**NP_001231453 (fibrinogen gamma chain precursor), Sus scrofa**

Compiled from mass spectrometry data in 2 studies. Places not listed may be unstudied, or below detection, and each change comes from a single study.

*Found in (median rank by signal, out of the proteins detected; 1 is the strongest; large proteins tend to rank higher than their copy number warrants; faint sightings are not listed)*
  adenohypophysis  rank 97 of 2600 (1 study)
  liver  rank 210 of 1500 (1 study)

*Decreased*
  adenohypophysis of 6-month-old pigs | GHR knockout vs wild type | 3.9-fold (n=4)